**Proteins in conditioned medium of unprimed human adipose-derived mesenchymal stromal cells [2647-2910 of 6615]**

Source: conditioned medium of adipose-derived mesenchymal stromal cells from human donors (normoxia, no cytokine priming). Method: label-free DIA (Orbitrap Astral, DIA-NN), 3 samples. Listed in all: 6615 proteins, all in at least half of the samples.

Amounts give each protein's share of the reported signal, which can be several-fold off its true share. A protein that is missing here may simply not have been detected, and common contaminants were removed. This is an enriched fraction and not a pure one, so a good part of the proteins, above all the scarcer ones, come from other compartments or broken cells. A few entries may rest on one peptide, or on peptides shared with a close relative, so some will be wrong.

- RBM25 RNA-binding protein 25 | 13 ppm, known location: nucleus and cytoplasm
- REPS1 RalBP1-associated Eps domain-containing protein 1 | 13 ppm, known location: membrane and clathrin-coated pit
- GIT2 ARF GTPase-activating protein GIT2 | 13 ppm
- TOR1AIP2 Torsin-1A-interacting protein 2 | 13 ppm, known location: endoplasmic reticulum and nucleus
- USP15 Ubiquitin carboxyl-terminal hydrolase 15 | 13 ppm, known location: cytoplasm and nucleus
- PTGES2 Prostaglandin E synthase 2 | 13 ppm, known location: Golgi and cytoplasm
- CBR3 Carbonyl reductase [NADPH] 3 | 13 ppm, known location: cytoplasm
- DIABLO Diablo IAP-binding mitochondrial protein | 13 ppm, known location: mitochondrion and cytoplasm
- CNTN3 Contactin-3 | 13 ppm, known location: cell membrane
- LRRC17 Leucine-rich repeat-containing protein 17 | 13 ppm, seen in 2 of 3, known location: secreted and extracellular space
- PACS1 Phosphofurin acidic cluster sorting protein 1 | 13 ppm, known location: Golgi
- GGACT Gamma-glutamylaminecyclotransferase | 13 ppm
- FECH Ferrochelatase, mitochondrial | 13 ppm, known location: mitochondrion
- UBTF Nucleolar transcription factor 1 | 13 ppm, known location: nucleus and nucleolus
- GSTZ1 Maleylacetoacetate isomerase | 13 ppm, seen in 2 of 3, known location: cytoplasm
- HUWE1 E3 ubiquitin-protein ligase HUWE1 | 13 ppm, known location: cytoplasm and nucleus
- MSRA Mitochondrial peptide methionine sulfoxide reductase | 13 ppm, known location: mitochondrion and cytoplasm
- EPM2AIP1 EPM2A-interacting protein 1 | 13 ppm, known location: endoplasmic reticulum
- DYNLT1 Dynein light chain Tctex-type 1 | 13 ppm, seen in 2 of 3, known location: Golgi and cytoplasm
- POFUT2 GDP-fucose protein O-fucosyltransferase 2 | 13 ppm, known location: endoplasmic reticulum and Golgi
- RAB5A Ras-related protein Rab-5A | 13 ppm, known location: cell membrane and early endosome membrane
- LAMA1 Laminin subunit alpha-1 | 13 ppm, known location: secreted and extracellular space
- ADGRE5 Adhesion G protein-coupled receptor E5 | 13 ppm, known location: cell membrane and secreted
- ARHGAP17 Rho GTPase-activating protein 17 | 13 ppm, known location: membrane and cytoplasm
- SLFN5 Schlafen family member 5 | 13 ppm
- MAPRE2 Microtubule-associated protein RP/EB family member 2 | 13 ppm, known location: cytoplasm and cytoskeleton
- B3GNT2 N-acetyllactosaminide beta-1,3-N-acetylglucosaminyltransferase 2 | 13 ppm, known location: Golgi
- NAA35 N-alpha-acetyltransferase 35, NatC auxiliary subunit | 13 ppm, known location: cytoplasm
- NRG1 Pro-neuregulin-1, membrane-bound isoform | 13 ppm, seen in 2 of 3, known location: cell membrane and secreted
- UBE2H Ubiquitin-conjugating enzyme E2 H | 13 ppm
- PMM2 Phosphomannomutase 2 | 13 ppm, known location: cytoplasm
- TXNL4A Thioredoxin-like protein 4A | 13 ppm, known location: nucleus
- QNG1 Queuosine 5'-phosphate N-glycosylase/hydrolase | 13 ppm
- CHSY3 Chondroitin sulfate synthase 3 | 13 ppm, known location: Golgi
- GNL3 Guanine nucleotide-binding protein-like 3 | 13 ppm, known location: nucleus and nucleolus
- MMP12 Macrophage metalloelastase | 13 ppm, known location: secreted and extracellular space
- TTLL12 Tubulin--tyrosine ligase-like protein 12 | 13 ppm, known location: cytoplasm and midbody
- SH3BP4 SH3 domain-binding protein 4 | 13 ppm, known location: membrane and clathrin-coated pit
- QSOX2 Sulfhydryl oxidase 2 | 13 ppm, known location: membrane and secreted
- ACAA1 3-ketoacyl-CoA thiolase, peroxisomal | 13 ppm, known location: peroxisome
- CNOT7 CCR4-NOT transcription complex subunit 7 | 13 ppm, known location: nucleus and cytoplasm
- EMC7 Endoplasmic reticulum membrane protein complex subunit 7 | 13 ppm, known location: endoplasmic reticulum
- TATDN1 Deoxyribonuclease TATDN1 | 13 ppm, seen in 2 of 3, known location: nucleus
- TNFRSF12A Tumor necrosis factor receptor superfamily member 12A | 13 ppm, known location: membrane
- DCHS1 Protocadherin-16 | 13 ppm, known location: cell membrane
- RAB8A Ras-related protein Rab-8A | 13 ppm, known location: cell membrane and Golgi
- CRYL1 Lambda-crystallin homolog | 13 ppm, known location: cytoplasm
- SRRM2 Serine/arginine repetitive matrix protein 2 | 13 ppm, known location: nucleus
- ARMC1 Armadillo repeat-containing protein 1 | 13 ppm, seen in 2 of 3, known location: cytoplasm and mitochondrion
- GALNT15 Polypeptide N-acetylgalactosaminyltransferase 15 | 13 ppm, known location: Golgi
- ACAP2 Arf-GAP with coiled-coil, ANK repeat and PH domain-containing protein 2 | 13 ppm, known location: cell membrane and endosome membrane
- RGS10 Regulator of G-protein signaling 10 | 13 ppm, known location: cytoplasm and cytosol
- FZD7 Frizzled-7 | 13 ppm, known location: cell membrane and endosome membrane
- B3GAT3 Galactosylgalactosylxylosylprotein 3-beta-glucuronosyltransferase 3 | 13 ppm, known location: Golgi
- HNRNPH2 Heterogeneous nuclear ribonucleoprotein H2 | 12 ppm, known location: nucleus and nucleoplasm
- NAA25 N-alpha-acetyltransferase 25, NatB auxiliary subunit | 12 ppm, known location: cytoplasm
- POGLUT1 Protein O-glucosyltransferase 1 | 12 ppm, known location: endoplasmic reticulum
- DNAJC11 DnaJ homolog subfamily C member 11 | 12 ppm, known location: mitochondrion
- TOMM22 Mitochondrial import receptor subunit TOM22 homolog | 12 ppm, known location: mitochondrion
- YTHDF3 YTH domain-containing family protein 3 | 12 ppm, known location: cytoplasm and cytosol
- STK26 Serine/threonine-protein kinase 26 | 12 ppm, known location: cytoplasm and Golgi
- CDC42BPA Serine/threonine-protein kinase MRCK alpha | 12 ppm, known location: cytoplasm and cell projection
- EXOSC3 Exosome complex component RRP40 | 12 ppm, known location: cytoplasm and nucleus
- DNAJB1 DnaJ homolog subfamily B member 1 | 12 ppm, known location: cytoplasm and nucleus
- CDC73 Parafibromin | 12 ppm, known location: nucleus
- TNPO3 Transportin-3 | 12 ppm, known location: nucleus and cytoplasm
- SLC25A13 Electrogenic aspartate/glutamate antiporter SLC25A13, mitochondrial | 12 ppm, known location: mitochondrion
- ADM Pro-adrenomedullin | 12 ppm, known location: secreted
- NDUFA10 NADH dehydrogenase [ubiquinone] 1 alpha subcomplex subunit 10, mitochondrial | 12 ppm, known location: mitochondrion
- DHCR7 7-dehydrocholesterol reductase | 12 ppm, known location: endoplasmic reticulum
- WASF2 Actin-binding protein WASF2 | 12 ppm, known location: cytoplasm and cytoskeleton
- PIP5K1A Phosphatidylinositol 4-phosphate 5-kinase type-1 alpha | 12 ppm, known location: cell membrane and cytoplasm
- SPP2 Secreted phosphoprotein 24 | 12 ppm, known location: secreted
- PCNP PEST proteolytic signal-containing nuclear protein | 12 ppm, known location: nucleus
- PSMG3 Proteasome assembly chaperone 3 | 12 ppm, seen in 2 of 3
- MTDH Protein LYRIC | 12 ppm, known location: endoplasmic reticulum and nucleus
- CTNNA2 Catenin alpha-2 | 12 ppm, seen in 2 of 3, known location: cell membrane and cytoplasm
- COX7C Cytochrome c oxidase subunit 7C, mitochondrial | 12 ppm, known location: mitochondrion
- MUCL1 Mucin-like protein 1 | 12 ppm, known location: secreted and membrane
- STK10 Serine/threonine-protein kinase 10 | 12 ppm, known location: cell membrane
- SRXN1 Sulfiredoxin-1 | 12 ppm, known location: cytoplasm
- SEC62 Translocation protein SEC62 | 12 ppm, known location: endoplasmic reticulum
- PNN Pinin | 12 ppm, known location: nucleus and cell junction
- NR3C1 Glucocorticoid receptor | 12 ppm, known location: cytoplasm and nucleus
- ALDH1L1 Cytosolic 10-formyltetrahydrofolate dehydrogenase | 12 ppm, known location: cytoplasm and cytosol
- EML4 Echinoderm microtubule-associated protein-like 4 | 12 ppm, known location: cytoplasm and cytoskeleton
- CYB5R2 NADH-cytochrome b5 reductase 2 | 12 ppm
- PLA2G15 Lysosomal phospholipase A and acyltransferase | 12 ppm, known location: lysosome and secreted
- CPD Carboxypeptidase D | 12 ppm, known location: cell membrane
- ACTR10 Actin-related protein 10 | 12 ppm, known location: cytoplasm and cytoskeleton
- GGA3 ADP-ribosylation factor-binding protein GGA3 | 12 ppm, known location: Golgi and endosome membrane
- DHRS7 Dehydrogenase/reductase SDR family member 7 | 12 ppm, known location: endoplasmic reticulum
- PWP2 Periodic tryptophan protein 2 homolog | 12 ppm, known location: nucleus and nucleolus
- FAM162A Protein FAM162A | 12 ppm, known location: mitochondrion
- TIMM13 Mitochondrial import inner membrane translocase subunit Tim13 | 12 ppm, known location: mitochondrion
- ADIRF Adipogenesis regulatory factor | 12 ppm, known location: nucleus
- ABCD3 ATP-binding cassette sub-family D member 3 | 12 ppm, known location: peroxisome
- CLDN11 Claudin-11 | 12 ppm, known location: cell junction and tight junction
- PTPN23 Tyrosine-protein phosphatase non-receptor type 23 | 12 ppm, known location: nucleus and cytoplasm
- BABAM1 BRISC and BRCA1-A complex member 1 | 12 ppm, known location: cytoplasm and nucleus
- NIPSNAP1 Protein NipSnap homolog 1 | 12 ppm, known location: mitochondrion
- GFM2 Ribosome-releasing factor 2, mitochondrial | 12 ppm, known location: mitochondrion
- AOC1 Diamine oxidase [copper-containing] | 12 ppm, known location: secreted and extracellular space
- DHX36 ATP-dependent DNA/RNA helicase DHX36 | 12 ppm, known location: nucleus and cytoplasm
- GALNT7 N-acetylgalactosaminyltransferase 7 | 12 ppm, known location: Golgi
- SNX4 Sorting nexin-4 | 12 ppm, known location: early endosome membrane
- SASH1 SAM and SH3 domain-containing protein 1 | 12 ppm, known location: cytoplasm
- HIBCH 3-hydroxyisobutyryl-CoA hydrolase, mitochondrial | 12 ppm, known location: mitochondrion
- NCS1 Neuronal calcium sensor 1 | 12 ppm, known location: Golgi and postsynaptic density
- LTBP4 Latent-transforming growth factor beta-binding protein 4 | 12 ppm, known location: secreted and extracellular space
- UCHL5 Ubiquitin carboxyl-terminal hydrolase isozyme L5 | 12 ppm, known location: cytoplasm and nucleus
- NUP62 Nuclear pore glycoprotein p62 | 12 ppm, known location: nucleus and nuclear pore complex
- NT5C 5'(3')-deoxyribonucleotidase, cytosolic type | 12 ppm, known location: cytoplasm
- UBE2G1 Ubiquitin-conjugating enzyme E2 G1 | 12 ppm
- PCYT1A Choline-phosphate cytidylyltransferase A | 12 ppm, known location: cytoplasm and cytosol
- CAPN5 Calpain-5 | 12 ppm
- COL6A6 Collagen alpha-6(VI) chain | 12 ppm, known location: secreted and extracellular space
- ATP6V1E1 V-type proton ATPase subunit E 1 | 12 ppm, known location: apical cell membrane and cytoplasmic vesicle
- RAB5B Ras-related protein Rab-5B | 12 ppm, known location: cell membrane and early endosome membrane
- NLE1 Notchless protein homolog 1 | 12 ppm, seen in 2 of 3, known location: nucleus and nucleolus
- UNC45A Protein unc-45 homolog A | 12 ppm, known location: cytoplasm and perinuclear region
- DOCK1 Dedicator of cytokinesis protein 1 | 12 ppm, known location: cytoplasm and membrane
- C11orf54 Ester hydrolase C11orf54 | 12 ppm, known location: nucleus and cytoplasm
- CHGB Secretogranin-1 | 12 ppm, seen in 2 of 3, known location: secreted
- UMPS Uridine 5'-monophosphate synthase | 12 ppm
- THBS4 Thrombospondin-4 | 12 ppm, known location: endoplasmic reticulum and sarcoplasmic reticulum
- EHD4 EH domain-containing protein 4 | 12 ppm, known location: early endosome membrane and recycling endosome membrane
- SEMA4B Semaphorin-4B | 11 ppm, known location: membrane
- CALB2 Calretinin | 11 ppm, known location: synapse and cell projection
- EXOSC9 Exosome complex component RRP45 | 11 ppm, known location: cytoplasm and nucleus
- PTPRA Receptor-type tyrosine-protein phosphatase alpha | 11 ppm, known location: cell membrane and cell junction
- FUT8 Alpha-(1,6)-fucosyltransferase | 11 ppm, known location: Golgi
- LHPP Phospholysine phosphohistidine inorganic pyrophosphate phosphatase | 11 ppm, known location: cytoplasm and nucleus
- NUMB Protein numb homolog | 11 ppm, known location: cell membrane and endosome membrane
- RILPL1 RILP-like protein 1 | 11 ppm, known location: cytoplasm and cytosol
- MPZL1 Myelin protein zero-like protein 1 | 11 ppm, known location: membrane
- CARHSP1 Calcium-regulated heat-stable protein 1 | 11 ppm, known location: cytoplasm and p-body
- ARL1 ADP-ribosylation factor-like protein 1 | 11 ppm, known location: Golgi and membrane
- TMEM132A Transmembrane protein 132A | 11 ppm, known location: Golgi and endoplasmic reticulum
- AKT1S1 Proline-rich AKT1 substrate 1 | 11 ppm, known location: cytoplasm and cytosol
- SEPTIN6 Septin-6 | 11 ppm, known location: cytoplasm and cytoskeleton
- NCAM1 Neural cell adhesion molecule 1 | 11 ppm, known location: cell membrane and secreted
- RIDA 2-iminobutanoate/2-iminopropanoate deaminase | 11 ppm, known location: cytoplasm and nucleus
- RBP1 Retinol-binding protein 1 | 11 ppm, known location: cytoplasm and lipid droplet
- IER3IP1 Immediate early response 3-interacting protein 1 | 11 ppm, known location: endoplasmic reticulum
- SMARCA5 SWI/SNF-related matrix-associated actin-dependent regulator of chromatin subfamily A member 5 | 11 ppm, known location: nucleus and chromosome
- HBS1L HBS1-like protein | 11 ppm, known location: cytoplasm
- PREPL Prolyl endopeptidase-like | 11 ppm, known location: cytoplasm and cytosol
- SRPK1 SRSF protein kinase 1 | 11 ppm, known location: cytoplasm and nucleus
- MACROH2A2 Core histone macro-H2A.2 | 11 ppm, known location: nucleus and chromosome
- TIA1 Cytotoxic granule associated RNA binding protein TIA1 | 11 ppm, known location: nucleus and cytoplasm
- THUMPD1 THUMP domain-containing protein 1 | 11 ppm
- LFNG Beta-1,3-N-acetylglucosaminyltransferase lunatic fringe | 11 ppm, known location: Golgi
- RIPK1 Receptor-interacting serine/threonine-protein kinase 1 | 11 ppm, known location: cytoplasm and cell membrane
- ERLIN1 Erlin-1 | 11 ppm, known location: endoplasmic reticulum
- ZWILCH Protein zwilch homolog | 11 ppm, seen in 2 of 3, known location: chromosome and centromere
- NCDN Neurochondrin | 11 ppm, known location: cytoplasm and cytosol
- SEC24B Protein transport protein Sec24B | 11 ppm, known location: cytoplasmic vesicle and copii-coated vesicle membrane
- KPNA2 Importin subunit alpha-1 | 11 ppm, known location: cytoplasm and nucleus
- TRA2B Transformer-2 protein homolog beta | 11 ppm, known location: nucleus
- VPS4A Vacuolar protein sorting-associated protein 4A | 11 ppm, known location: late endosome membrane and midbody
- POLDIP3 Polymerase delta-interacting protein 3 | 11 ppm, known location: nucleus and cytoplasm
- VPS16 Vacuolar protein sorting-associated protein 16 homolog | 11 ppm, known location: late endosome membrane and lysosome
- ARFGEF1 Brefeldin A-inhibited guanine nucleotide-exchange protein 1 | 11 ppm, known location: cytoplasm and perinuclear region
- LLGL1 Lethal(2) giant larvae protein homolog 1 | 11 ppm, known location: early endosome membrane and Golgi
- TUBGCP2 Gamma-tubulin complex component 2 | 11 ppm, known location: cytoplasm and cytoskeleton
- EXOSC2 Exosome complex component RRP4 | 11 ppm, known location: cytoplasm and nucleus
- ABCF3 ATP-binding cassette sub-family F member 3 | 11 ppm
- SRPK2 SRSF protein kinase 2 | 11 ppm, known location: cytoplasm and nucleus
- PIN4 Peptidyl-prolyl cis-trans isomerase NIMA-interacting 4 | 11 ppm, known location: nucleus and nucleolus
- POLR2C DNA-directed RNA polymerase II subunit RPB3 | 11 ppm, known location: nucleus
- RABIF Guanine nucleotide exchange factor MSS4 | 11 ppm
- RACGAP1 Rac GTPase-activating protein 1 | 11 ppm, known location: nucleus and cytoplasm
- NDUFAF5 Arginine-hydroxylase NDUFAF5, mitochondrial | 11 ppm, seen in 2 of 3, known location: mitochondrion
- P4HA3 Prolyl 4-hydroxylase subunit alpha-3 | 11 ppm, seen in 2 of 3, known location: endoplasmic reticulum
- NFKBIB NF-kappa-B inhibitor beta | 11 ppm, known location: cytoplasm and nucleus
- AIP AH receptor-interacting protein | 11 ppm, known location: cytoplasm
- TRPC4/TRPC5 Short transient receptor potential channel 4 | 11 ppm, seen in 2 of 3, known location: cell membrane
- TAPBP Tapasin | 11 ppm, known location: endoplasmic reticulum
- TJP1 Tight junction protein 1 | 11 ppm, known location: cell membrane and cell junction
- PLCB3 1-phosphatidylinositol 4,5-bisphosphate phosphodiesterase beta-3 | 11 ppm, known location: cytoplasm and membrane
- RUFY1 RUN and FYVE domain-containing protein 1 | 11 ppm, known location: early endosome membrane
- TINAGL1 Tubulointerstitial nephritis antigen-like | 11 ppm, known location: secreted
- OSBPL8 Oxysterol-binding protein-related protein 8 | 11 ppm, known location: endoplasmic reticulum and nucleus
- MMP10 Stromelysin-2 | 11 ppm, known location: secreted and extracellular space
- SACM1L Phosphatidylinositol-3-phosphatase SAC1 | 11 ppm, known location: endoplasmic reticulum and Golgi
- BRK1 Protein BRICK1 | 11 ppm, seen in 2 of 3, known location: cytoplasm and cytoskeleton
- RFXANK DNA-binding protein RFXANK | 11 ppm, seen in 2 of 3, known location: cytoplasm and nucleus
- TBCE Tubulin-specific chaperone E | 11 ppm, seen in 2 of 3, known location: cytoplasm and cytoskeleton
- SEPTIN8 Septin-8 | 11 ppm, known location: cytoplasm and cytoskeleton
- PGM5 Phosphoglucomutase-like protein 5 | 11 ppm, known location: cell junction and adherens junction
- FHL1 Four and a half LIM domains protein 1 | 11 ppm, known location: cytoplasm and nucleus
- DPCD Protein DPCD | 11 ppm, seen in 2 of 3
- AGO2 Protein argonaute-2 | 11 ppm, known location: cytoplasm and p-body
- SMC2 Structural maintenance of chromosomes protein 2 | 11 ppm, known location: nucleus and cytoplasm
- AGL Glycogen debranching enzyme | 11 ppm, known location: cytoplasm
- KIF23 Kinesin-like protein KIF23 | 11 ppm, known location: nucleus and cytoplasm
- HMGN1 Non-histone chromosomal protein HMG-14 | 11 ppm, known location: nucleus and cytoplasm
- ADAM23 Disintegrin and metalloproteinase domain-containing protein 23 | 11 ppm, seen in 2 of 3, known location: cell membrane and secreted
- MOGS Mannosyl-oligosaccharide glucosidase | 11 ppm, known location: endoplasmic reticulum
- OSBPL3 Oxysterol-binding protein-related protein 3 | 11 ppm, known location: endoplasmic reticulum and cytoplasm
- DCTN4 Dynactin subunit 4 | 11 ppm, known location: cytoplasm and cytoskeleton
- PPP2CA Serine/threonine-protein phosphatase 2A catalytic subunit alpha isoform | 11 ppm, known location: cytoplasm and nucleus
- TBC1D23 TBC1 domain family member 23 | 11 ppm, known location: Golgi and cytoplasmic vesicle
- CPSF3 Cleavage and polyadenylation specificity factor subunit 3 | 11 ppm, known location: nucleus
- STXBP5 Syntaxin-binding protein 5 | 11 ppm, known location: cytoplasm and cell membrane
- PSIP1 PC4 and SFRS1-interacting protein | 10 ppm, known location: nucleus
- GALE UDP-glucose 4-epimerase | 10 ppm
- DDX27 Probable ATP-dependent RNA helicase DDX27 | 10 ppm, known location: nucleus and nucleolus
- NCOR1 Nuclear receptor corepressor 1 | 10 ppm, known location: nucleus
- CCNY Cyclin-Y | 10 ppm, known location: cell membrane and nucleus
- TMEM119 Transmembrane protein 119 | 10 ppm, known location: cell membrane and cytoplasm
- DNAAF5 Dynein axonemal assembly factor 5 | 10 ppm, known location: cytoplasm and dynein axonemal particle
- GBP2 Guanylate-binding protein 2 | 10 ppm, known location: cytoplasmic vesicle membrane and Golgi
- FAF2 FAS-associated factor 2 | 10 ppm, known location: cytoplasm and lipid droplet
- KCTD16 BTB/POZ domain-containing protein KCTD16 | 10 ppm, seen in 2 of 3, known location: presynaptic cell membrane and postsynaptic cell membrane
- ASCC3 Activating signal cointegrator 1 complex subunit 3 | 10 ppm, known location: nucleus and cytoplasm
- PTPRF Receptor-type tyrosine-protein phosphatase F | 10 ppm, known location: membrane
- NAA50 N-alpha-acetyltransferase 50 | 10 ppm, known location: cytoplasm and nucleus
- NMI N-myc-interactor | 10 ppm, known location: cytoplasm and nucleus
- COMMD9 COMM domain-containing protein 9 | 10 ppm, known location: nucleus and cytoplasmic vesicle
- MRPS7 Small ribosomal subunit protein uS7m | 10 ppm, known location: mitochondrion
- PDPR Pyruvate dehydrogenase phosphatase regulatory subunit, mitochondrial | 10 ppm, known location: mitochondrion
- FKBP15 FK506-binding protein 15 | 10 ppm, known location: cytoplasm and cell projection
- CSTF1 Cleavage stimulation factor subunit 1 | 10 ppm, known location: nucleus
- SRGAP1 SLIT-ROBO Rho GTPase-activating protein 1 | 10 ppm
- ELOVL1 Very long chain fatty acid elongase 1 | 10 ppm, known location: endoplasmic reticulum
- TIMM44 Mitochondrial import inner membrane translocase subunit TIM44 | 10 ppm, known location: mitochondrion
- ATG4B Cysteine protease ATG4B | 10 ppm, seen in 2 of 3, known location: cytoplasm and cytosol
- MEMO1 Protein MEMO1 | 10 ppm
- SPATS2L SPATS2-like protein | 10 ppm, known location: cytoplasm and nucleus
- PMPCB Mitochondrial-processing peptidase subunit beta | 10 ppm, known location: mitochondrion
- SDF2L1 Stromal cell-derived factor 2-like protein 1 | 10 ppm, known location: endoplasmic reticulum
- NUP54 Nucleoporin p54 | 10 ppm, known location: nucleus and nuclear pore complex
- RBM12 RNA-binding protein 12 | 10 ppm, known location: nucleus
- NSDHL Sterol-4-alpha-carboxylate 3-dehydrogenase, decarboxylating | 10 ppm, known location: endoplasmic reticulum and lipid droplet
- MAP2K1 Dual specificity mitogen-activated protein kinase kinase 1 | 10 ppm, known location: cytoplasm and cytoskeleton
- TBC1D9B TBC1 domain family member 9B | 10 ppm, known location: membrane
- NDUFA6 NADH dehydrogenase [ubiquinone] 1 alpha subcomplex subunit 6 | 10 ppm, known location: mitochondrion
- TBC1D22A TBC1 domain family member 22A | 9.9 ppm
- UBL5 Ubiquitin-like protein 5 | 9.9 ppm, known location: cytoplasm and nucleus
- THBD Thrombomodulin | 9.9 ppm, known location: membrane
- SEC23B Protein transport protein Sec23B | 9.9 ppm, known location: cytoplasmic vesicle and copii-coated vesicle membrane
- POLR2A DNA-directed RNA polymerase II subunit RPB1 | 9.9 ppm, known location: nucleus and cytoplasm
- CDK4 Cyclin-dependent kinase 4 | 9.9 ppm, seen in 2 of 3, known location: cytoplasm and nucleus
- HECTD3 E3 ubiquitin-protein ligase HECTD3 | 9.9 ppm, seen in 2 of 3, known location: cytoplasm and perinuclear region
- CERCAM Inactive glycosyltransferase 25 family member 3 | 9.9 ppm, known location: endoplasmic reticulum
- MSTO1 Protein misato homolog 1 | 9.8 ppm, known location: mitochondrion and cytoplasm
- NBAS NBAS subunit of NRZ tethering complex | 9.8 ppm, known location: cytoplasm and endoplasmic reticulum
- ABCF2 ATP-binding cassette sub-family F member 2 | 9.8 ppm
- NMD3 60S ribosomal export protein NMD3 | 9.8 ppm, known location: cytoplasm and nucleus
- QKI KH domain-containing RNA-binding protein QKI | 9.8 ppm, known location: nucleus and cytoplasm
- PON2 Serum paraoxonase/arylesterase 2 | 9.8 ppm, known location: membrane
- HMGCS1 Hydroxymethylglutaryl-CoA synthase, cytoplasmic | 9.8 ppm, known location: cytoplasm
- EXOC1 Exocyst complex component 1 | 9.8 ppm, known location: midbody and midbody ring
- CSRP2 Cysteine and glycine-rich protein 2 | 9.8 ppm, known location: nucleus
- BACC1 BPTF-associated chromatin complex component 1 | 9.8 ppm, known location: nucleus
- PIP5K1C Phosphatidylinositol 4-phosphate 5-kinase type-1 gamma | 9.8 ppm, known location: cell membrane and endomembrane system
- NOC4L Nucleolar complex protein 4 homolog | 9.7 ppm, known location: nucleus and nucleolus
- ERBIN Erbin | 9.7 ppm, known location: cell junction and hemidesmosome
- TRIO Triple functional domain protein | 9.7 ppm, known location: cytoplasm and cell projection
- PIGT GPI-anchor transamidase component PIGT | 9.7 ppm, known location: endoplasmic reticulum
- GDE1 Glycerophosphodiester phosphodiesterase 1 | 9.7 ppm, seen in 2 of 3, known location: cell membrane and cytoplasmic vesicle membrane
- EMD Emerin | 9.7 ppm, known location: nucleus